Title: Probable glutamine amidotransferase (spuA), Pseudomonas aeruginosa

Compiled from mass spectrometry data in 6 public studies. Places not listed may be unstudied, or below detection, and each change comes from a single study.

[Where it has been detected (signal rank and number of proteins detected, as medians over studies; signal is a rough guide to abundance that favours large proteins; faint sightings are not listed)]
- pellicle biofilm — #690 of 1800 (1 study)
- cultured cells — #1800 of 3800 (5 studies, 910 to 2100)

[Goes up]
- oxaborole-resistant mutant 5 vs wild type, in Pseudomonas aeruginosa cultured in LB medium to early stationary phase: 2-fold (n=4)
- oxaborole-resistant mutant 7 vs wild type, in Pseudomonas aeruginosa cultured in LB medium to early stationary phase: 2.1-fold (n=4)
- oxaborole-resistant mutant 10 vs wild type, in Pseudomonas aeruginosa cultured in LB medium to early stationary phase: 2-fold (n=4)
- oxaborole-resistant mutant 11 vs wild type, in Pseudomonas aeruginosa cultured in LB medium to early stationary phase: 2.2-fold (n=4)
- transition to carbon starvation (immediately after switch) vs 48 h nitrogen starvation, in Pseudomonas aeruginosa UCBPP-PA14 cells in MOPS minimal medium: 2.2-fold (n=4)
- 24 h carbon starvation (after nitrogen starvation) vs 48 h nitrogen starvation, in Pseudomonas aeruginosa UCBPP-PA14 cells in MOPS minimal medium: 3.1-fold (n=4)

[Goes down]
- nutrient-replete growth vs 48 h nitrogen starvation, in Pseudomonas aeruginosa UCBPP-PA14 cells in MOPS minimal medium: 1.6-fold (n=4)